Title: Proteins in the NP-40-soluble fraction of proliferating human IMR90 lung fibroblasts (1 to 470 of 7060)

IMR90 are fibroblasts taken from human fetal lung. Early-passage dividing cells were lysed by freeze-thaw in PBS, NP-40 detergent was added, and the supernatant left after ultracentrifugation at 100,000 g was kept. This fraction holds cytosolic and detergent-extractable membrane proteins.

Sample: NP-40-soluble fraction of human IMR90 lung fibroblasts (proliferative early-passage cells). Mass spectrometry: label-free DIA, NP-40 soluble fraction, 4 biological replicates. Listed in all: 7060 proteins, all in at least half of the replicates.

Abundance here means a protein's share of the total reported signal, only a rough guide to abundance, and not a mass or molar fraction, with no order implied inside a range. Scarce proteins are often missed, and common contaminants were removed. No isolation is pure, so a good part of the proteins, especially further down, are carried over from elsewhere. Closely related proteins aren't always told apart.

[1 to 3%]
NME1 [P15531]: annotated in: cytoplasm and nucleus.

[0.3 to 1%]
HNRNPA1 [P09651]: annotated in: nucleus and cytoplasm; PSMB6 [P28072]: annotated in: cytoplasm and nucleus.

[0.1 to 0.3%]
ACTG1 [K7EM38]; ACTN1 [P12814]: annotated in: cytoplasm and cytoskeleton; AHCY [P23526]: annotated in: cytoplasm and melanosome; ALDOA [P04075]: annotated in: cytoplasm and myofibril; ANXA1 [P04083]: annotated in: nucleus and cytoplasm; ANXA2 [P07355]: annotated in: secreted and extracellular space; ANXA6 [A0A0S2Z377]; ARF4 [P18085]: annotated in: Golgi and membrane; ARHGDIA [P52565]: annotated in: cytoplasm; ARPC1B [O15143]: annotated in: cytoplasm and cytoskeleton.
ATP5F1A [P25705]: annotated in: mitochondrion and cell membrane; ATP5F1B [P06576]: annotated in: mitochondrion; BCAT1 [P54687]: annotated in: cytoplasm; CD151 [P48509]: annotated in: cell membrane; CD63 [P08962]: annotated in: cell membrane and lysosome; CKAP4 [Q07065]: annotated in: endoplasmic reticulum and cell membrane; CTHRC1 [Q96CG8]: annotated in: secreted and extracellular space; DAD1 [P61803]: annotated in: endoplasmic reticulum; EBP [Q15125]: annotated in: endoplasmic reticulum and nucleus; EEF1G [P26641].
EEF2 [P13639]: annotated in: cytoplasm and nucleus; ENO1 [P06733]: annotated in: cytoplasm and cell membrane; FH [P07954]: annotated in: mitochondrion and cytoplasm; GANAB [Q14697]: annotated in: endoplasmic reticulum and Golgi; GAPDH [P04406]: annotated in: cytoplasm and cytosol; GPI [P06744]: annotated in: cytoplasm and secreted; GSN [P06396]: annotated in: cytoplasm and cytoskeleton; HSP90AA1 [P07900]: annotated in: nucleus and cytoplasm; HSPA5 [P11021]: annotated in: endoplasmic reticulum and melanosome; HSPA8 [P11142]: annotated in: cytoplasm and melanosome.
HSPB1 [P04792]: annotated in: cytoplasm and nucleus; HSPB6 [O14558]: annotated in: cytoplasm and nucleus; IER3IP1 [Q9Y5U9]: annotated in: endoplasmic reticulum; LASP1 [Q14847]: annotated in: cytoplasm and cell cortex; LDHA [P00338]: annotated in: cytoplasm; LDHB [P07195]: annotated in: cytoplasm and mitochondrion; LGALS1 [P09382]: annotated in: secreted and extracellular space; LGALS3 [P17931]: annotated in: cytoplasm and nucleus; LMNA [P02545]: annotated in: nucleus and nucleoplasm; MARCKSL1 [P49006]: annotated in: cytoplasm and cytoskeleton.
MDH2 [P40926]: annotated in: mitochondrion; MPC1 [Q9Y5U8]: annotated in: mitochondrion; MSN [P26038]: annotated in: cell membrane and cytoplasm; NUTF2 [P61970]: annotated in: cytoplasm and cytosol; P4HB [P07237]: annotated in: endoplasmic reticulum and melanosome; PFN1 [P07737]: annotated in: cytoplasm and cytoskeleton; PKM [P14618]: annotated in: cytoplasm and nucleus; PPIB [P23284]: annotated in: virion and endoplasmic reticulum; PRDX6 [P30041]: annotated in: cytoplasm and lysosome; PSMA2 [P25787]: annotated in: cytoplasm and nucleus.
PSMA3 [P25788]: annotated in: cytoplasm and nucleus; PSMA5 [P28066]: annotated in: cytoplasm and nucleus; PSMB5 [P28074]: annotated in: cytoplasm and nucleus; RAB7A [P51149]: annotated in: cytoplasmic vesicle and phagosome membrane; RALA [P11233]: annotated in: cell membrane and cleavage furrow; RAN [P62826]: annotated in: nucleus and cytoplasm; RBBP4 [Q09028]: annotated in: nucleus and chromosome; RBM3 [P98179]: annotated in: nucleus and cytoplasm; SERINC1 [Q9NRX5]: annotated in: endoplasmic reticulum; SERPINH1 [P50454]: annotated in: endoplasmic reticulum.
SLC1A5 [Q15758]: annotated in: cell membrane and melanosome; SNRPD1 [P62314]: annotated in: cytoplasm and cytosol; SRSF3 [P84103]: annotated in: nucleus and cytoplasm; SSR4 [P51571]: annotated in: endoplasmic reticulum; SYNGR2 [O43760]: annotated in: cytoplasmic vesicle membrane and cytoplasmic vesicle; TAGLN [Q01995]: annotated in: cytoplasm; TAGLN2 [P37802]; TALDO1 [P37837]: annotated in: nucleus and cytoplasm; TCP1 [P17987]: annotated in: cytoplasm and cytosol; THY1 [E9PNQ8].
TMED7 [Q9Y3B3]: annotated in: endoplasmic reticulum and Golgi; TMEM167A [Q8TBQ9]: annotated in: Golgi; TPI1 [P60174]: annotated in: cytoplasm; TPM3 [P06753]: annotated in: cytoplasm and cytoskeleton; TPT1 [P13693]: annotated in: cytoplasm; TSPAN3 [O60637]: annotated in: membrane; TSPO [P30536]: annotated in: mitochondrion; TUBB [P07437]: annotated in: cytoplasm and cytoskeleton; TUBB4B [P68371]: annotated in: cytoplasm and cytoskeleton; TXNDC17 [Q9BRA2]: annotated in: cytoplasm.
TXNDC5 [Q8NBS9]: annotated in: endoplasmic reticulum; UBE2D1 [P51668]: annotated in: cytoplasm; UCHL1 [P09936]: annotated in: cytoplasm and endoplasmic reticulum; VIM [P08670]: annotated in: cytoplasm and cytoskeleton; YIPF4 [Q9BSR8]: annotated in: Golgi; YWHAB [P31946]: annotated in: cytoplasm and melanosome.

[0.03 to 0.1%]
ACAT2 [Q9BWD1]: annotated in: cytoplasm and cytosol; ACLY [P53396]: annotated in: cytoplasm and cytosol; ACO1 [P21399]: annotated in: cytoplasm and cytosol; ACOT13 [Q9NPJ3]: annotated in: cytoplasm and cytosol; ACTN4 [O43707]: annotated in: nucleus and cytoplasm; ADH5 [P11766]: annotated in: cytoplasm; AKR1B1 [P15121]: annotated in: cytoplasm; AKR7A2 [O43488]: annotated in: mitochondrion and Golgi; ALCAM [Q13740]: annotated in: cell membrane and cell projection; ALDH9A1 [P49189]: annotated in: cytoplasm and cytosol; ANP32B [Q92688]: annotated in: nucleus and cytoplasm; ANXA11 [P50995]: annotated in: cytoplasm and melanosome; ANXA4 [P09525]: annotated in: zymogen granule membrane; ANXA7 [P20073]; APRT [P07741]: annotated in: cytoplasm; ARF5 [P84085]: annotated in: Golgi and cytoplasm; ARHGAP1 [Q07960]: annotated in: cytoplasm; ARL2 [P36404]: annotated in: mitochondrion and cytoplasm; ARL6IP1 [Q15041]: annotated in: endomembrane system and endoplasmic reticulum; ARL6IP5 [O75915]: annotated in: endoplasmic reticulum and cell membrane; ARL8B [Q9NVJ2]: annotated in: late endosome membrane and lysosome; ARPC1A [Q92747]: annotated in: cytoplasm and cytoskeleton; ARPC2 [O15144]: annotated in: cytoplasm and cytoskeleton; ATIC [P31939]: annotated in: cytoplasm and cytosol; ATOX1 [O00244].
ATP5F1C [P36542]: annotated in: mitochondrion; ATP5ME [P56385]: annotated in: mitochondrion; ATP5MG [O75964]: annotated in: mitochondrion; ATP5MK [Q96IX5]: annotated in: mitochondrion; ATP5PB [P24539]: annotated in: mitochondrion; ATP6V1B2 [P21281]: annotated in: apical cell membrane and melanosome; ATP6V1E1 [P36543]: annotated in: apical cell membrane and cytoplasmic vesicle; ATRAID [Q6UW56]: annotated in: nucleus and cell membrane; BLVRB [P30043]: annotated in: cytoplasm; BSG [P35613]: annotated in: melanosome and cell membrane; BTF3 [P20290]: annotated in: cytoplasm and nucleus; BUB3 [O43684]: annotated in: nucleus and chromosome; BZW1 [Q7L1Q6]; C1QBP [Q07021]: annotated in: mitochondrion and nucleus; CALU [O43852]: annotated in: endoplasmic reticulum and Golgi; CAP1 [Q01518]: annotated in: cell membrane; CAPG [P40121]: annotated in: nucleus and cytoplasm; CAPZA2 [P47755]; CAPZB [P47756]: annotated in: cytoplasm and cytoskeleton; CARHSP1 [Q9Y2V2]: annotated in: cytoplasm and p-body; CAV1 [Q03135]: annotated in: Golgi and cell membrane; CAVIN1 [Q6NZI2]: annotated in: membrane and caveola; CBX3 [Q13185]: annotated in: nucleus; CCDC167 [Q9P0B6]: annotated in: membrane; CCT2 [P78371]: annotated in: cytoplasm.
CCT3 [P49368]: annotated in: cytoplasm; CCT4 [P50991]: annotated in: cytoplasm and melanosome; CCT5 [P48643]: annotated in: cytoplasm and cytoskeleton; CCT6A [P40227]: annotated in: cytoplasm; CCT8 [P50990]: annotated in: cytoplasm and cytoskeleton; CD44 [P16070]: annotated in: cell membrane and cell projection; CD47 [Q08722]: annotated in: cell membrane; CD59 [P13987]: annotated in: cell membrane and secreted; CD68 [P34810]: annotated in: cell membrane and endosome membrane; CD9 [P21926]: annotated in: cell membrane and membrane; CFL1 [P23528]: annotated in: nucleus and cytoplasm; CHMP3 [Q9Y3E7]: annotated in: cytoplasm and cytosol; CLIC1 [O00299]: annotated in: nucleus and cytoplasm; CLIC4 [Q9Y696]: annotated in: cytoplasm and cytoskeleton; CMTM6 [Q9NX76]: annotated in: cell membrane and early endosome membrane; CNN2 [Q99439]; CNN3 [Q15417]; COL1A1 [P02452]: annotated in: secreted and extracellular space; COL6A3 [P12111]: annotated in: secreted and extracellular space; COPS6 [Q7L5N1]: annotated in: nucleus and cytoplasm; COPZ1 [P61923]: annotated in: cytoplasm and Golgi; CORO1C [Q9ULV4]: annotated in: cell membrane and cell projection; COTL1 [Q14019]: annotated in: cytoplasm and cytoskeleton; CRYAB [P02511]: annotated in: cytoplasm and nucleus; CRYZ [Q08257]: annotated in: cytoplasm.
CS [O75390]: annotated in: mitochondrion; CSDE1 [O75534]: annotated in: cytoplasm and stress granule; CSRP2 [Q16527]: annotated in: nucleus; CSTB [P04080]: annotated in: cytoplasm and nucleus; CTBP1 [Q13363]: annotated in: cytoplasm and nucleus; CTNS [O60931]: annotated in: lysosome and melanosome membrane; CTTN [Q14247]: annotated in: cytoplasm and cytoskeleton; CYB5R3 [P00387]: annotated in: endoplasmic reticulum and mitochondrion; DARS1 [P14868]: annotated in: cytoplasm and cytosol; DBI [P07108]: annotated in: endoplasmic reticulum and Golgi; DDAH2 [O95865]: annotated in: cytoplasm and mitochondrion; DDOST [P39656]: annotated in: endoplasmic reticulum; DECR1 [Q16698]: annotated in: mitochondrion; DMAC2 [Q9NW81]: annotated in: mitochondrion; DPAGT1 [Q9H3H5]: annotated in: endoplasmic reticulum; DPYSL2 [Q16555]: annotated in: cytoplasm and cytosol; DSTN [P60981]; DUT [P33316]: annotated in: nucleus and mitochondrion; ECI1 [P42126]: annotated in: mitochondrion; EEF1B2 [P24534]; EEF1D [P29692]: annotated in: nucleus; EHD2 [Q9NZN4]: annotated in: cell membrane and membrane; EIF3E [P60228]: annotated in: cytoplasm and nucleus; EIF3F [O00303]: annotated in: cytoplasm; EIF3G [O75821]: annotated in: cytoplasm and nucleus.
EIF3I [Q13347]: annotated in: cytoplasm; EIF3K [Q9UBQ5]: annotated in: nucleus and cytoplasm; EIF3L [Q9Y262]: annotated in: cytoplasm; EIF4A1 [P60842]: annotated in: cytoplasm and perinuclear region; EIF4H [Q15056]: annotated in: cytoplasm and perinuclear region; EIF5A [P63241]: annotated in: cytoplasm and nucleus; EIF6 [P56537]: annotated in: cytoplasm and nucleus; ELOC [Q15369]: annotated in: nucleus; ERP29 [P30040]: annotated in: endoplasmic reticulum and melanosome; ESD [P10768]: annotated in: cytoplasm and cytoplasmic vesicle; ETFB [P38117]: annotated in: mitochondrion; ETHE1 [O95571]: annotated in: cytoplasm and nucleus; EZR [P15311]: annotated in: apical cell membrane and cell projection; FABP5 [Q01469]: annotated in: cytoplasm and nucleus; FADS2 [O95864]: annotated in: endoplasmic reticulum; FAM186B [Q8IYM0]; FARSB [Q9NSD9]: annotated in: cytoplasm; FDPS [P14324]: annotated in: cytoplasm; FHL2 [Q14192]: annotated in: cytoplasm and nucleus; FKBP10 [Q96AY3]: annotated in: endoplasmic reticulum; FLNA [P21333]: annotated in: cytoplasm and cell cortex; FLNC [Q14315]: annotated in: cytoplasm and membrane; FN1 [P02751]: annotated in: secreted and extracellular space; FSCN1 [Q16658]: annotated in: cytoplasm and cytosol; FSTL1 [Q12841]: annotated in: secreted.
G6PD [P11413]: annotated in: cytoplasm and cytosol; GARS1 [P41250]: annotated in: cytoplasm and cell projection; GDI2 [P50395]: annotated in: cytoplasm and membrane; GFPT1 [Q06210]; GLO1 [Q04760]; GLRX [P35754]: annotated in: cytoplasm; GOLT1B [Q9Y3E0]: annotated in: Golgi; GOT1 [P17174]: annotated in: cytoplasm; GOT2 [P00505]: annotated in: mitochondrion and cell membrane; GPX8 [Q8TED1]: annotated in: membrane; GRB2 [P62993]: annotated in: nucleus and cytoplasm; GSS [P48637]; GSTO1 [P78417]: annotated in: cytoplasm and cytosol; HEBP1 [Q9NRV9]: annotated in: cytoplasm; HEBP2 [Q9Y5Z4]: annotated in: cytoplasm and mitochondrion; HEXB [P07686]: annotated in: lysosome and cytoplasmic vesicle; HGFAC [Q04756]: annotated in: secreted; HINT1 [P49773]: annotated in: cytoplasm and nucleus; HMG20B [Q9P0W2]: annotated in: nucleus and chromosome; HMGB1 [P09429]: annotated in: nucleus and chromosome; HNRNPA2B1 [P22626]: annotated in: nucleus and nucleoplasm; HNRNPA3 [P51991]: annotated in: nucleus; HNRNPAB [Q99729]: annotated in: nucleus and cytoplasm; HNRNPC [P07910]: annotated in: nucleus; HNRNPH1 [P31943]: annotated in: nucleus and nucleoplasm.
HNRNPH3 [P31942]: annotated in: nucleus; HNRNPK [P61978]: annotated in: cytoplasm and nucleus; HPRT1 [P00492]: annotated in: cytoplasm; HSP90AB1 [P08238]: annotated in: cytoplasm and melanosome; HSP90AB4P [Q58FF6]: annotated in: cytoplasm; HSP90B1 [P14625]: annotated in: endoplasmic reticulum and sarcoplasmic reticulum lumen; HSPA4 [P34932]: annotated in: cytoplasm; HSPA9 [P38646]: annotated in: mitochondrion and nucleus; HSPD1 [P10809]: annotated in: mitochondrion; HSPE1 [P61604]: annotated in: mitochondrion; HYOU1 [Q9Y4L1]: annotated in: endoplasmic reticulum; IDH1 [O75874]: annotated in: cytoplasm and cytosol; IKBIP [Q70UQ0]: annotated in: endoplasmic reticulum; IMPDH2 [P12268]: annotated in: cytoplasm and nucleus; ISG15 [P05161]: annotated in: cytoplasm and secreted; ITGA5 [P08648]: annotated in: cell membrane and cell junction; ITGB1 [P05556]: annotated in: cell membrane and cell projection; KARS1 [Q15046]: annotated in: cytoplasm and cytosol; KDELR1 [P24390]: annotated in: Golgi and cytoplasmic vesicle; KPNB1 [Q14974]: annotated in: cytoplasm and nucleus; KRTCAP2 [Q8N6L1]: annotated in: endoplasmic reticulum; LAMP2 [P13473]: annotated in: lysosome and endosome membrane; LAMTOR5 [A0A8Z5A536]; LSM2 [Q9Y333]: annotated in: nucleus; LSM6 [P62312]: annotated in: cytoplasm and nucleus.
LSM8 [O95777]: annotated in: nucleus; LXN [Q9BS40]: annotated in: cytoplasm; MANF [P55145]: annotated in: secreted and endoplasmic reticulum; MAPK1 [P28482]: annotated in: cytoplasm and cytoskeleton; MAPRE1 [Q15691]: annotated in: cytoplasm and cytoskeleton; MARVELD1 [Q9BSK0]: annotated in: cell membrane and cytoplasm; MAT2A [P31153]; MDH1 [P40925]: annotated in: cytoplasm and cytosol; MFGE8 [Q08431]: annotated in: membrane and secreted; MFSD1 [Q9H3U5]: annotated in: lysosome; MIF [P14174]: annotated in: secreted and cytoplasm; MRGPRF [Q96AM1]: annotated in: cell membrane; MRPL22 [Q9NWU5]: annotated in: mitochondrion; MT-ATP6 [P00846]: annotated in: mitochondrion; MT-CO2 [P00403]: annotated in: mitochondrion; MTAP [Q13126]: annotated in: cytoplasm and nucleus; MTCH2 [Q9Y6C9]: annotated in: mitochondrion; MTPN [P58546]: annotated in: cytoplasm and nucleus; MYDGF [Q969H8]: annotated in: secreted and endoplasmic reticulum; MYL6 [P60660]; NACA [E9PAV3]: annotated in: cytoplasm and nucleus; NAGK [Q9UJ70]; NAP1L1 [P55209]: annotated in: nucleus and melanosome; NAXE [Q8NCW5]: annotated in: mitochondrion and secreted; NCEH1 [Q6PIU2]: annotated in: cell membrane and microsome.
NDUFA4 [O00483]: annotated in: mitochondrion; NIBAN2 [Q96TA1]: annotated in: cytoplasm and cytosol; NONO [Q15233]: annotated in: nucleus and nucleolus; NPEPPS [P55786]: annotated in: cytoplasm and cytosol; NPM1 [P06748]: annotated in: nucleus and nucleolus; NUDT21 [O43809]: annotated in: nucleus and cytoplasm; OAT [P04181]: annotated in: mitochondrion; OTUB1 [Q96FW1]: annotated in: cytoplasm; P4HA1 [P13674]: annotated in: endoplasmic reticulum; P4HA2 [O15460]: annotated in: endoplasmic reticulum; PA2G4 [Q9UQ80]: annotated in: cytoplasm and nucleus; PACSIN2 [Q9UNF0]: annotated in: cytoplasm and cytoskeleton; PAFAH1B3 [Q15102]: annotated in: cytoplasm; PAICS [P22234]; PBK [Q96KB5]; PCBP2 [Q15366]: annotated in: nucleus and cytoplasm; PCNA [P12004]: annotated in: nucleus; PDCD5 [O14737]; PDCD6IP [Q8WUM4]: annotated in: cytoplasm and cytosol; PDIA3 [P30101]: annotated in: endoplasmic reticulum and melanosome; PDIA4 [P13667]: annotated in: endoplasmic reticulum and melanosome; PDIA6 [Q15084]: annotated in: endoplasmic reticulum and cell membrane; PEBP1 [P30086]: annotated in: cytoplasm; PFDN2 [Q9UHV9]: annotated in: nucleus and cytoplasm; PFKP [Q01813]: annotated in: cytoplasm.
PFN2 [P35080]: annotated in: cytoplasm and cytoskeleton; PGD [P52209]: annotated in: cytoplasm; PGK1 [P00558]: annotated in: cytoplasm and cytosol; PHB1 [P35232]: annotated in: mitochondrion and nucleus; PHB2 [Q99623]: annotated in: mitochondrion and cytoplasm; PHF5A [Q7RTV0]: annotated in: nucleus; PLIN3 [O60664]: annotated in: lipid droplet and endosome membrane; PLS3 [P13797]: annotated in: cytoplasm; POLR2E [P19388]: annotated in: nucleus and nucleolus; PPIC [P45877]: annotated in: cytoplasm; PPIF [P30405]: annotated in: mitochondrion; PPP1CA [P62136]: annotated in: cytoplasm and nucleus; PPP1CB [P62140]: annotated in: cytoplasm and nucleus; PPP2R1A [P30153]: annotated in: cytoplasm and nucleus; PPP3CA [Q08209]: annotated in: cytoplasm and cell membrane; PRDX2 [P32119]: annotated in: cytoplasm; PRDX3 [P30048]: annotated in: mitochondrion and cytoplasm; PRDX4 [Q13162]: annotated in: cytoplasm and endoplasmic reticulum; PRDX5 [P30044]: annotated in: mitochondrion and cytoplasm; PRKAR1A [P10644]: annotated in: cell membrane; PRKCSH [P14314]: annotated in: endoplasmic reticulum; PRMT1 [Q99873]: annotated in: nucleus and nucleoplasm; PRRC1 [Q96M27]: annotated in: Golgi and cytoplasm; PSAT1 [Q9Y617]; PSMA1 [P25786]: annotated in: cytoplasm and nucleus.
PSMA4 [P25789]: annotated in: cytoplasm and nucleus; PSMA6 [P60900]: annotated in: cytoplasm and nucleus; PSMA7 [O14818]: annotated in: cytoplasm and nucleus; PSMB1 [P20618]: annotated in: cytoplasm and nucleus; PSMB2 [P49721]: annotated in: cytoplasm and nucleus; PSMB4 [P28070]: annotated in: cytoplasm and nucleus; PSMB7 [Q99436]: annotated in: cytoplasm and nucleus; PSMC2 [P35998]: annotated in: cytoplasm; PSMC4 [P43686]: annotated in: cytoplasm and nucleus; PSMC6 [P62333]: annotated in: cytoplasm and nucleus; PSMD11 [O00231]: annotated in: nucleus and cytoplasm; PSMD13 [Q9UNM6]; PSMD3 [O43242]; PSME1 [Q06323]; PSME2 [Q9UL46]; PSME3 [P61289]: annotated in: nucleus and cytoplasm; PTP4A2 [Q12974]: annotated in: cell membrane and early endosome; PTTG1IP [P53801]: annotated in: membrane and cytoplasm; PUF60 [Q9UHX1]: annotated in: nucleus; PYGB [P11216]; RAB10 [P61026]: annotated in: cytoplasmic vesicle membrane and Golgi; RAB14 [P61106]: annotated in: recycling endosome and early endosome membrane; RAB18 [Q9NP72]: annotated in: endoplasmic reticulum and Golgi; RAB1B [Q9H0U4]: annotated in: cytoplasm and membrane; RAB35 [Q15286]: annotated in: cell membrane and membrane.
RAB3B [P20337]: annotated in: cell membrane and Golgi; RAB5A [P20339]: annotated in: cell membrane and early endosome membrane; RAB5C [P51148]: annotated in: cell membrane and early endosome membrane; RAB6A [P20340]: annotated in: Golgi and cytoplasmic vesicle; RAB8A [P61006]: annotated in: cell membrane and Golgi; RAD23B [P54727]: annotated in: nucleus and cytoplasm; RALY [Q9UKM9]: annotated in: nucleus; RAP1A [P62834]: annotated in: cell membrane and cytoplasm; RBBP7 [Q16576]: annotated in: nucleus; RCN1 [Q15293]: annotated in: endoplasmic reticulum; REEP5 [Q00765]: annotated in: endoplasmic reticulum and sarcoplasmic reticulum membrane; RHEB [Q15382]: annotated in: endomembrane system and lysosome; RPL10A [P62906]: annotated in: cytoplasm; RPL38 [P63173]: annotated in: cytoplasm; RPLP1 [P05386]; RPN1 [P04843]: annotated in: endoplasmic reticulum and melanosome; RPN2 [P04844]: annotated in: endoplasmic reticulum; RPS9 [P46781]: annotated in: cytoplasm and nucleus; RPSA [P08865]: annotated in: cell membrane and cytoplasm; S100A11 [P31949]: annotated in: cytoplasm and nucleus; SAR1A [Q9NR31]: annotated in: endoplasmic reticulum and Golgi; SARNP [P82979]: annotated in: nucleus; SC5D [O75845]: annotated in: endoplasmic reticulum; SCRN1 [Q12765]: annotated in: cytoplasm; SDCBP [O00560]: annotated in: cell junction and focal adhesion.
SEC22B [O75396]: annotated in: endoplasmic reticulum and Golgi; SEC61B [P60468]: annotated in: endoplasmic reticulum; SEPTIN2 [Q15019]: annotated in: cytoplasm and cytoskeleton; SEPTIN9 [Q9UHD8]: annotated in: cytoplasm and cytoskeleton; SERPINE1 [P05121]: annotated in: secreted; SF3B6 [Q9Y3B4]: annotated in: nucleus; SFXN1 [Q9H9B4]: annotated in: mitochondrion; SH3BGRL3 [Q9H299]: annotated in: cytoplasm and cytosol; SHMT2 [P34897]: annotated in: mitochondrion and cytoplasm; SLC16A3 [O15427]: annotated in: cell membrane and basolateral cell membrane; SLC22A8 [Q8TCC7]: annotated in: basolateral cell membrane; SLC25A1 [P53007]: annotated in: mitochondrion; SLC25A3 [Q00325]: annotated in: mitochondrion; SLC25A4 [P12235]: annotated in: mitochondrion and membrane; SLC35F6 [Q8N357]: annotated in: mitochondrion and lysosome; SLC39A1 [Q9NY26]: annotated in: cell membrane and endoplasmic reticulum; SLC39A14 [Q15043]: annotated in: cell membrane and apical cell membrane; SLC3A2 [P08195]: annotated in: apical cell membrane and cell membrane; SNRPA1 [P09661]: annotated in: nucleus; SNRPD2 [P62316]: annotated in: cytoplasm and cytosol; SNU13 [P55769]: annotated in: nucleus and nucleolus; SOD2 [P04179]: annotated in: mitochondrion; SPARC [P09486]: annotated in: secreted and extracellular space; SPCS3 [P61009]: annotated in: endoplasmic reticulum; SRI [P30626]: annotated in: cytoplasm and sarcoplasmic reticulum membrane.
SRM [P19623]; SRP9 [P49458]: annotated in: cytoplasm; SRSF7 [Q16629]: annotated in: nucleus and cytoplasm; SSBP1 [Q04837]: annotated in: mitochondrion; SSR3 [Q9UNL2]: annotated in: endoplasmic reticulum; STMN1 [P16949]: annotated in: cytoplasm and cytoskeleton; STOM [P27105]: annotated in: cell membrane and cytoplasm; STRAP [Q9Y3F4]: annotated in: cytoplasm and nucleus; SUPT4H1 [P63272]: annotated in: nucleus; SURF4 [O15260]: annotated in: endoplasmic reticulum and Golgi; SYNGR1 [O43759]: annotated in: cytoplasmic vesicle and secretory vesicle; SYPL1 [Q16563]: annotated in: cytoplasmic vesicle membrane and melanosome; TBCB [Q99426]: annotated in: cytoplasm and cytoskeleton; TECR [Q9NZ01]: annotated in: endoplasmic reticulum; TFRC [P02786]: annotated in: cell membrane and melanosome; THBS1 [P07996]: annotated in: secreted and cell surface; TIMP1 [P01033]: annotated in: secreted; TIMP3 [P35625]: annotated in: secreted and extracellular space; TKT [P29401]; TLN1 [Q9Y490]: annotated in: cell projection and ruffle membrane; TMCO1 [Q9UM00]: annotated in: endoplasmic reticulum and Golgi; TMED2 [Q15363]: annotated in: cytoplasmic vesicle membrane and cytoplasmic vesicle; TMED5 [Q9Y3A6]: annotated in: endoplasmic reticulum and Golgi; TMED9 [Q9BVK6]: annotated in: endoplasmic reticulum and Golgi; TMEM109 [Q9BVC6]: annotated in: nucleus and endoplasmic reticulum.
TMEM70 [Q9BUB7]: annotated in: mitochondrion; TOMM5 [Q8N4H5]: annotated in: mitochondrion; TOMM7 [Q9P0U1]: annotated in: mitochondrion; TPD52L2 [O43399]; TPM1 [P09493]: annotated in: cytoplasm and cytoskeleton; TPM2 [P07951]: annotated in: cytoplasm and cytoskeleton; TPM4 [P67936]: annotated in: cytoplasm and cytoskeleton; TSN [Q15631]: annotated in: cytoplasm and nucleus; TUBB3 [Q13509]: annotated in: cytoplasm and cytoskeleton; TWSG1 [Q9GZX9]: annotated in: secreted; UBA1 [P22314]: annotated in: cytoplasm and mitochondrion; UBE2D3 [P61077]: annotated in: cell membrane and endosome membrane; UBE2L3 [P68036]: annotated in: nucleus and cytoplasm; UQCRC2 [P22695]: annotated in: mitochondrion; UQCRFS1 [P47985]: annotated in: mitochondrion; VAT1 [Q99536]: annotated in: cytoplasm and mitochondrion; VCL [P18206]: annotated in: cell membrane and cell junction; VCP [P55072]: annotated in: cytoplasm and cytosol; VDAC2 [P45880]: annotated in: mitochondrion and membrane; VPS29 [Q9UBQ0]: annotated in: cytoplasm and membrane; WDR1 [O75083]: annotated in: cytoplasm and cytoskeleton; WDR77 [Q9BQA1]: annotated in: nucleus and cytoplasm; XDH [P47989]: annotated in: cytoplasm and peroxisome; XRCC5 [P13010]: annotated in: nucleus and nucleolus; XRCC6 [P12956]: annotated in: nucleus and chromosome.
YIPF5 [Q969M3]: annotated in: endoplasmic reticulum and Golgi; YKT6 [O15498]: annotated in: cytoplasm and cytosol; YWHAE [P62258]: annotated in: nucleus and cytoplasm; YWHAG [P61981]: annotated in: cytoplasm and cytosol; YWHAH [Q04917]; YWHAZ [P63104]: annotated in: cytoplasm and melanosome.

Glycolytic enzymes (GAPDH, ENO1, ALDOA, LDHB), chaperones such as HSPA8, HSPA5 and HSPB1, and proteasome core subunits rank high, as expected for a detergent-soluble extract. Collagen-folding helpers such as SERPINH1 and P4HB, along with CTHRC1, reflect the secretory work of fibroblasts.